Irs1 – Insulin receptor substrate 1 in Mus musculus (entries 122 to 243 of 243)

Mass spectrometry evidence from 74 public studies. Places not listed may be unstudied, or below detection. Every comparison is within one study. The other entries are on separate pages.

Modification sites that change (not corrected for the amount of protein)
S302 phosphorylation (P35569): dexamethasone vs untreated, both insulin-stimulated — mouse 3T3-L1 adipocytes differentiated in culture — 2.5x lower (n=4)
S307 phosphorylation (P35569): insulin (100 nM, 10 min) vs no insulin, in control cells — mouse 3T3-L1 adipocytes differentiated in culture — 8.1x higher (n=6)
S307 phosphorylation (P35569): insulin (100 nM, 10 min) vs no insulin, in MPQ-treated cells — mouse 3T3-L1 adipocytes differentiated in culture — 41x higher (n=4)
S307 phosphorylation (P35569): chronic insulin vs untreated, both insulin-stimulated — mouse 3T3-L1 adipocytes differentiated in culture — 4.7x lower (n=4)
S307 phosphorylation (P35569): dexamethasone vs untreated, both insulin-stimulated — mouse 3T3-L1 adipocytes differentiated in culture — 2.2x lower (n=4)
S307 phosphorylation (P35569): antimycin A vs untreated, both insulin-stimulated — mouse 3T3-L1 adipocytes differentiated in culture — 1.6x lower (n=4)
S307 phosphorylation (P35569): human ULK1 re-expression vs vector control, both starved in HBSS — ULK1/ULK2 double knockout mouse embryonic fibroblasts — 3.7x lower (n=5)
S307 phosphorylation (P35569): day 3 vs day 1 after plating, Erk1 R84H — mouse NIH3T3 cell clones stably expressing human Erk1 — 4.6x lower (n=3)
S307 phosphorylation (P35569): BVD-523 vs no inhibitor, Erk1 R84S, day 3 — mouse NIH3T3 cell clones stably expressing human Erk1 — 4x lower (n=3)
S310 phosphorylation (P35569): insulin (100 nM, 10 min) vs no insulin, in control cells — mouse 3T3-L1 adipocytes differentiated in culture — 4.9x higher (n=6)
S310 phosphorylation (P35569): insulin (100 nM, 10 min) vs no insulin, in TNF-treated cells — mouse 3T3-L1 adipocytes differentiated in culture — 11x higher (n=4)
S318 phosphorylation (P35569): insulin (100 nM, 10 min) vs no insulin, in control cells — mouse 3T3-L1 adipocytes differentiated in culture — 3.3x lower (n=6)
S318 phosphorylation (P35569): antimycin A vs untreated, both insulin-stimulated — mouse 3T3-L1 adipocytes differentiated in culture — 4.8x higher (n=4)
S318 phosphorylation (P35569): TNF vs untreated, both unstimulated — mouse 3T3-L1 adipocytes differentiated in culture — 4.8x lower (n=4)
S318 phosphorylation (P35569): Fgfr2 lacking exon 18 overexpression vs GFP — mouse NMuMG mammary epithelial cells stably expressing the indicated construct — quantified only in GFP control (n=4)
S325 phosphorylation (P35569): insulin stimulation vs no insulin, both untreated — 3T3-L1 adipocytes differentiated in culture from fibroblasts — 5.5x higher (n=4)
S325 phosphorylation (P35569): insulin (100 nM, 10 min) vs no insulin, in control cells — mouse 3T3-L1 adipocytes differentiated in culture — 6.4x higher (n=6)
S325 phosphorylation (P35569): insulin (100 nM, 10 min) vs no insulin, in dexamethasone-treated cells — mouse 3T3-L1 adipocytes differentiated in culture — 10x higher (n=4)
S325 phosphorylation (P35569): insulin (100 nM, 10 min) vs no insulin, in TNF-treated cells — mouse 3T3-L1 adipocytes differentiated in culture — 7.7x higher (n=4)
S325 phosphorylation (P35569): insulin (100 nM, 10 min) vs no insulin, in MPQ-treated cells — mouse 3T3-L1 adipocytes differentiated in culture — 11x higher (n=4); this study has 4 more such comparisons
S325 phosphorylation (P35569): HBSS starvation (1 h) vs fed DMEM, in ULK1-re-expressing cells — ULK1/ULK2 double knockout mouse embryonic fibroblasts — 2x lower (n=5)
S325 phosphorylation (P35569): long-acting glucagon analogue vs vehicle, chow diet — liver of mice — 4.7x higher (n=4)
S325 phosphorylation (P35569): day 3 vs day 1 after plating, Erk1 R84H — mouse NIH3T3 cell clones stably expressing human Erk1 — 4.6x lower (n=3)
S336 phosphorylation (P35569): insulin (100 nM, 10 min) vs no insulin, in control cells — mouse 3T3-L1 adipocytes differentiated in culture — 3.3x lower (n=6)
S336 phosphorylation (P35569): insulin (100 nM, 10 min) vs no insulin, in TNF-treated cells — mouse 3T3-L1 adipocytes differentiated in culture — 3x lower (n=4)
S336 phosphorylation (P35569): dexamethasone vs untreated, both unstimulated — mouse 3T3-L1 adipocytes differentiated in culture — 2.2x lower (n=4)
S336 phosphorylation (P35569): HBSS starvation (1 h) vs fed DMEM, in ULK1-re-expressing cells — ULK1/ULK2 double knockout mouse embryonic fibroblasts — 2.3x lower (n=5)
S340 phosphorylation (P35569): BCNU and auranofin (2 h) vs untreated, both without insulin — 3T3-L1 adipocytes differentiated in culture from fibroblasts — 2.5x lower (n=4)
S343 phosphorylation (P35569): BCNU and auranofin (2 h) vs untreated, both without insulin — 3T3-L1 adipocytes differentiated in culture from fibroblasts — 1.6x lower (n=4)
S343 phosphorylation (P35569): insulin (100 nM, 10 min) vs no insulin, in control cells — mouse 3T3-L1 adipocytes differentiated in culture — 1.9x lower (n=6)
S343 phosphorylation (P35569): insulin (100 nM, 10 min) vs no insulin, in TNF-treated cells — mouse 3T3-L1 adipocytes differentiated in culture — 2x lower (n=4)
S343 phosphorylation (P35569): insulin (100 nM, 10 min) vs no insulin, in antimycin A-treated cells — mouse 3T3-L1 adipocytes differentiated in culture — 2x lower (n=4)
S343 phosphorylation (P35569): chronic insulin vs untreated, both insulin-stimulated — mouse 3T3-L1 adipocytes differentiated in culture — 1.6x lower (n=4); this study has 3 more such comparisons
S343 phosphorylation (P35569): 32 °C vs 37 °C, both in 350 mOsm/l medium — quiescent primary lung fibroblasts from mice, grown to confluence in culture — 1.4x higher (n=2)
S343 phosphorylation (P35569): day 3 vs day 1 after plating, Erk1 R84H — mouse NIH3T3 cell clones stably expressing human Erk1 — 2.9x lower (n=3)
S378 phosphorylation (P35569): HBSS starvation (1 h) vs fed DMEM, in ULK1-re-expressing cells — ULK1/ULK2 double knockout mouse embryonic fibroblasts — 2x lower (n=5)
S416 phosphorylation (P35569): dexamethasone vs untreated, both insulin-stimulated — mouse 3T3-L1 adipocytes differentiated in culture — 6.8x lower (n=4)
S498 phosphorylation (P35569): insulin (100 nM, 10 min) vs no insulin, in control cells — mouse 3T3-L1 adipocytes differentiated in culture — 14x higher (n=6)
S498 phosphorylation (P35569): insulin (100 nM, 10 min) vs no insulin, in TNF-treated cells — mouse 3T3-L1 adipocytes differentiated in culture — 10x higher (n=4)
S498 phosphorylation (P35569): insulin (100 nM, 10 min) vs no insulin, in MPQ-treated cells — mouse 3T3-L1 adipocytes differentiated in culture — quantified only in MPQ insulin (n=4)
S498 phosphorylation (P35569): chronic insulin vs untreated, both insulin-stimulated — mouse 3T3-L1 adipocytes differentiated in culture — 1.8x lower (n=4)
S522 phosphorylation (P35569): insulin stimulation vs no insulin, both untreated — 3T3-L1 adipocytes differentiated in culture from fibroblasts — 6.9x higher (n=4)
S522 phosphorylation (P35569): insulin (100 nM, 10 min) vs no insulin, in control cells — mouse 3T3-L1 adipocytes differentiated in culture — 3.9x higher (n=6)
S522 phosphorylation (P35569): insulin (100 nM, 10 min) vs no insulin, in dexamethasone-treated cells — mouse 3T3-L1 adipocytes differentiated in culture — 6.5x higher (n=4)
S522 phosphorylation (P35569): insulin (100 nM, 10 min) vs no insulin, in TNF-treated cells — mouse 3T3-L1 adipocytes differentiated in culture — 3x higher (n=4)
S522 phosphorylation (P35569): insulin (100 nM, 10 min) vs no insulin, in MPQ-treated cells — mouse 3T3-L1 adipocytes differentiated in culture — 3.7x higher (n=4); this study has 5 more such comparisons
S522 phosphorylation (P35569): HBSS starvation (1 h) vs fed DMEM, in ULK1-re-expressing cells — ULK1/ULK2 double knockout mouse embryonic fibroblasts — 5.3x lower (n=5)
S526 phosphorylation (P35569): insulin stimulation vs no insulin, both untreated — 3T3-L1 adipocytes differentiated in culture from fibroblasts — 4x higher (n=4)
S526 phosphorylation (P35569): insulin (100 nM, 10 min) vs no insulin, in control cells — mouse 3T3-L1 adipocytes differentiated in culture — 3.8x higher (n=6)
S526 phosphorylation (P35569): insulin (100 nM, 10 min) vs no insulin, in TNF-treated cells — mouse 3T3-L1 adipocytes differentiated in culture — 3.5x higher (n=4)
S526 phosphorylation (P35569): insulin (100 nM, 10 min) vs no insulin, in MPQ-treated cells — mouse 3T3-L1 adipocytes differentiated in culture — 3.8x higher (n=4)
S526 phosphorylation (P35569): insulin (100 nM, 10 min) vs no insulin, in antimycin A-treated cells — mouse 3T3-L1 adipocytes differentiated in culture — 3x higher (n=4); this study has 3 more such comparisons
S526 phosphorylation (P35569): HBSS starvation (1 h) vs fed DMEM, in ULK1-re-expressing cells — ULK1/ULK2 double knockout mouse embryonic fibroblasts — 1.6x lower (n=5)
S530 phosphorylation (P35569): insulin (100 nM, 10 min) vs no insulin, in TNF-treated cells — mouse 3T3-L1 adipocytes differentiated in culture — 9.3x lower (n=4)
S612 phosphorylation (P35569): insulin stimulation vs no insulin, both untreated — 3T3-L1 adipocytes differentiated in culture from fibroblasts — quantified only in control insulin (n=4)
S612 phosphorylation (P35569): insulin (100 nM, 10 min) vs no insulin, in control cells — mouse 3T3-L1 adipocytes differentiated in culture — 6.3x higher (n=6)
S612 phosphorylation (P35569): insulin (100 nM, 10 min) vs no insulin, in MPQ-treated cells — mouse 3T3-L1 adipocytes differentiated in culture — quantified only in MPQ insulin (n=4)
S612 phosphorylation (P35569): dexamethasone vs untreated, both insulin-stimulated — mouse 3T3-L1 adipocytes differentiated in culture — 2.1x lower (n=4)
S612 phosphorylation (P35569): TNF vs untreated, both insulin-stimulated — mouse 3T3-L1 adipocytes differentiated in culture — 1.6x lower (n=4)
S612 phosphorylation (P35569): antimycin A vs untreated, both insulin-stimulated — mouse 3T3-L1 adipocytes differentiated in culture — 1.7x lower (n=4)
S632 phosphorylation (P35569): insulin (100 nM, 10 min) vs no insulin, in control cells — mouse 3T3-L1 adipocytes differentiated in culture — 36x higher (n=6)
S632 phosphorylation (P35569): insulin (100 nM, 10 min) vs no insulin, in TNF-treated cells — mouse 3T3-L1 adipocytes differentiated in culture — 14x higher (n=4)
S632 phosphorylation (P35569): insulin (100 nM, 10 min) vs no insulin, in MPQ-treated cells — mouse 3T3-L1 adipocytes differentiated in culture — quantified only in MPQ insulin (n=4)
S632 phosphorylation (P35569): chronic insulin vs untreated, both insulin-stimulated — mouse 3T3-L1 adipocytes differentiated in culture — 54x lower (n=4); this study has 2 more such comparisons
S632 phosphorylation (P35569): HBSS starvation (1 h) vs fed DMEM, in ULK1-re-expressing cells — ULK1/ULK2 double knockout mouse embryonic fibroblasts — 2.9x lower (n=5)
S761 phosphorylation (P35569): insulin stimulation vs no insulin, both untreated — 3T3-L1 adipocytes differentiated in culture from fibroblasts — 1.7x lower (n=4)
S761 phosphorylation (P35569): insulin (100 nM, 10 min) vs no insulin, in control cells — mouse 3T3-L1 adipocytes differentiated in culture — 2.4x lower (n=6)
S761 phosphorylation (P35569): insulin (100 nM, 10 min) vs no insulin, in antimycin A-treated cells — mouse 3T3-L1 adipocytes differentiated in culture — 3.1x lower (n=4)
S789 phosphorylation (P35569): Dp1Tyb (three Dyrk1a copies) vs Dp1Tyb with Dyrk1a reduced to two copies — embryonic hearts of E13.5 mice — 1.3x higher (n=5)
S857 phosphorylation (P35569): HBSS starvation (1 h) vs fed DMEM, in ULK1-re-expressing cells — ULK1/ULK2 double knockout mouse embryonic fibroblasts — 1.7x lower (n=5)
S887 phosphorylation (P35569): BCNU and auranofin (2 h) vs untreated, both without insulin — 3T3-L1 adipocytes differentiated in culture from fibroblasts — 1.6x higher (n=4)
S887 phosphorylation (P35569): insulin stimulation vs no insulin, both untreated — 3T3-L1 adipocytes differentiated in culture from fibroblasts — 2.1x higher (n=4)
S887 phosphorylation (P35569): insulin (100 nM, 10 min) vs no insulin, in control cells — mouse 3T3-L1 adipocytes differentiated in culture — 2.4x higher (n=6)
S887 phosphorylation (P35569): insulin (100 nM, 10 min) vs no insulin, in MPQ-treated cells — mouse 3T3-L1 adipocytes differentiated in culture — 1.9x higher (n=4)
S887 phosphorylation (P35569): chronic insulin vs untreated, both insulin-stimulated — mouse 3T3-L1 adipocytes differentiated in culture — 3.9x lower (n=4)
S887 phosphorylation (P35569): dexamethasone vs untreated, both insulin-stimulated — mouse 3T3-L1 adipocytes differentiated in culture — 2.6x lower (n=4); this study has 2 more such comparisons
S887 phosphorylation (P35569): HBSS starvation (1 h) vs fed DMEM, in ULK1-re-expressing cells — ULK1/ULK2 double knockout mouse embryonic fibroblasts — 2x lower (n=5)
S999 phosphorylation (P35569): HBSS starvation (1 h) vs fed DMEM, in ULK1-re-expressing cells — ULK1/ULK2 double knockout mouse embryonic fibroblasts — 2.3x lower (n=5)
T304 phosphorylation (P35569): BCNU and auranofin (2 h) vs untreated, both stimulated with insulin — 3T3-L1 adipocytes differentiated in culture from fibroblasts — 1.9x lower (n=4)
T441 phosphorylation (P35569): insulin (100 nM, 10 min) vs no insulin, in control cells — mouse 3T3-L1 adipocytes differentiated in culture — 2.4x higher (n=6)
T441 phosphorylation (P35569): insulin (100 nM, 10 min) vs no insulin, in TNF-treated cells — mouse 3T3-L1 adipocytes differentiated in culture — 2.8x higher (n=4)
T441 phosphorylation (P35569): insulin (100 nM, 10 min) vs no insulin, in MPQ-treated cells — mouse 3T3-L1 adipocytes differentiated in culture — 2.3x higher (n=4)
T441 phosphorylation (P35569): insulin (100 nM, 10 min) vs no insulin, in antimycin A-treated cells — mouse 3T3-L1 adipocytes differentiated in culture — 2.1x higher (n=4); this study has 7 more such comparisons
T448 phosphorylation (P35569): insulin stimulation vs no insulin, both untreated — 3T3-L1 adipocytes differentiated in culture from fibroblasts — 4x higher (n=4)
T448 phosphorylation (P35569): insulin (100 nM, 10 min) vs no insulin, in control cells — mouse 3T3-L1 adipocytes differentiated in culture — 2.1x higher (n=6)
T448 phosphorylation (P35569): insulin (100 nM, 10 min) vs no insulin, in TNF-treated cells — mouse 3T3-L1 adipocytes differentiated in culture — 2.8x higher (n=4)
T448 phosphorylation (P35569): insulin (100 nM, 10 min) vs no insulin, in MPQ-treated cells — mouse 3T3-L1 adipocytes differentiated in culture — 2.8x higher (n=4)
T448 phosphorylation (P35569): insulin (100 nM, 10 min) vs no insulin, in antimycin A-treated cells — mouse 3T3-L1 adipocytes differentiated in culture — 2.2x higher (n=4); this study has 4 more such comparisons
T497 phosphorylation (P35569): dexamethasone vs untreated, both insulin-stimulated — mouse 3T3-L1 adipocytes differentiated in culture — 2.1x lower (n=4)
T525 phosphorylation (P35569): insulin stimulation vs no insulin, both untreated — 3T3-L1 adipocytes differentiated in culture from fibroblasts — 3.7x higher (n=4)
T525 phosphorylation (P35569): insulin (100 nM, 10 min) vs no insulin, in control cells — mouse 3T3-L1 adipocytes differentiated in culture — 3.6x higher (n=6)
T525 phosphorylation (P35569): insulin (100 nM, 10 min) vs no insulin, in dexamethasone-treated cells — mouse 3T3-L1 adipocytes differentiated in culture — 8.4x higher (n=4)
T525 phosphorylation (P35569): dexamethasone vs untreated, both insulin-stimulated — mouse 3T3-L1 adipocytes differentiated in culture — 2.1x lower (n=4)
T525 phosphorylation (P35569): chronic insulin vs untreated, both unstimulated — mouse 3T3-L1 adipocytes differentiated in culture — 3.6x lower (n=4)
T525 phosphorylation (P35569): dexamethasone vs untreated, both unstimulated — mouse 3T3-L1 adipocytes differentiated in culture — 4.9x lower (n=4)
T528 phosphorylation (P35569): insulin (100 nM, 10 min) vs no insulin, in TNF-treated cells — mouse 3T3-L1 adipocytes differentiated in culture — 9.3x lower (n=4)
Y1173 phosphorylation (P35569): insulin (100 nM, 10 min) vs no insulin, in control cells — mouse 3T3-L1 adipocytes differentiated in culture — quantified only in control insulin (n=6)
Y1173 phosphorylation (P35569): insulin (100 nM, 10 min) vs no insulin, in dexamethasone-treated cells — mouse 3T3-L1 adipocytes differentiated in culture — quantified only in dex insulin (n=4)
Y1173 phosphorylation (P35569): insulin (100 nM, 10 min) vs no insulin, in MPQ-treated cells — mouse 3T3-L1 adipocytes differentiated in culture — quantified only in MPQ insulin (n=4)
Y1173 phosphorylation (P35569): chronic insulin vs untreated, both insulin-stimulated — mouse 3T3-L1 adipocytes differentiated in culture — 3.3x lower (n=4)
Y1173 phosphorylation (P35569): TNF vs untreated, both insulin-stimulated — mouse 3T3-L1 adipocytes differentiated in culture — 2x lower (n=4)
Y1173 phosphotyrosine (P35569): Fgfr2 lacking exon 18 vs full-length Fgfr2 — mouse NMuMG mammary epithelial cells stably expressing the indicated construct — 3.4x higher (n=3)
Y147 phosphorylation (P35569): insulin (100 nM, 10 min) vs no insulin, in dexamethasone-treated cells — mouse 3T3-L1 adipocytes differentiated in culture — quantified only in dex insulin (n=4)
Y460 phosphorylation (P35569): TNF vs untreated, both insulin-stimulated — mouse 3T3-L1 adipocytes differentiated in culture — 7.7x lower (n=4)
Y460 phosphotyrosine (P35569): Fgfr2 lacking exon 18 vs full-length Fgfr2 — mouse NMuMG mammary epithelial cells stably expressing the indicated construct — 2.4x higher (n=3)
Y489 phosphorylation (P35569): insulin (100 nM, 10 min) vs no insulin, in dexamethasone-treated cells — mouse 3T3-L1 adipocytes differentiated in culture — 5.2x higher (n=4)
Y608 phosphorylation (P35569): insulin stimulation vs no insulin, both untreated — 3T3-L1 adipocytes differentiated in culture from fibroblasts — 3.9x higher (n=4)
Y608 phosphorylation (P35569): insulin (100 nM, 10 min) vs no insulin, in control cells — mouse 3T3-L1 adipocytes differentiated in culture — 6.4x higher (n=6)
Y608 phosphorylation (P35569): insulin (100 nM, 10 min) vs no insulin, in dexamethasone-treated cells — mouse 3T3-L1 adipocytes differentiated in culture — 8.9x higher (n=4)
Y608 phosphorylation (P35569): insulin (100 nM, 10 min) vs no insulin, in TNF-treated cells — mouse 3T3-L1 adipocytes differentiated in culture — 13x higher (n=4)
Y608 phosphorylation (P35569): insulin (100 nM, 10 min) vs no insulin, in MPQ-treated cells — mouse 3T3-L1 adipocytes differentiated in culture — 6.2x higher (n=4); this study has 4 more such comparisons
Y608 phosphorylation (P35569): long-acting glucagon analogue vs vehicle, chow diet — liver of mice — 2.2x higher (n=4)
Y628 phosphorylation (P35569): HBSS starvation (1 h) vs fed DMEM, in ULK1-re-expressing cells — ULK1/ULK2 double knockout mouse embryonic fibroblasts — 3.1x lower (n=5)
Y935 phosphorylation (P35569): insulin stimulation vs no insulin, both untreated — 3T3-L1 adipocytes differentiated in culture from fibroblasts — quantified only in control insulin (n=4)
Y935 phosphorylation (P35569): insulin (100 nM, 10 min) vs no insulin, in control cells — mouse 3T3-L1 adipocytes differentiated in culture — 55x higher (n=6)
Y935 phosphorylation (P35569): insulin (100 nM, 10 min) vs no insulin, in MPQ-treated cells — mouse 3T3-L1 adipocytes differentiated in culture — 23x higher (n=4)
Y935 phosphorylation (P35569): chronic insulin vs untreated, both insulin-stimulated — mouse 3T3-L1 adipocytes differentiated in culture — 1.6x lower (n=4)
Y935 phosphorylation (P35569): TNF vs untreated, both insulin-stimulated — mouse 3T3-L1 adipocytes differentiated in culture — 4.5x lower (n=4)
Y983 phosphorylation (P35569): insulin (100 nM, 10 min) vs no insulin, in control cells — mouse 3T3-L1 adipocytes differentiated in culture — quantified only in control insulin (n=6)
Y983 phosphorylation (P35569): insulin (100 nM, 10 min) vs no insulin, in dexamethasone-treated cells — mouse 3T3-L1 adipocytes differentiated in culture — quantified only in dex insulin (n=4)
Y983 phosphorylation (P35569): insulin (100 nM, 10 min) vs no insulin, in MPQ-treated cells — mouse 3T3-L1 adipocytes differentiated in culture — quantified only in MPQ insulin (n=4)
Y983 phosphorylation (P35569): chronic insulin vs untreated, both insulin-stimulated — mouse 3T3-L1 adipocytes differentiated in culture — 2.2x lower (n=4)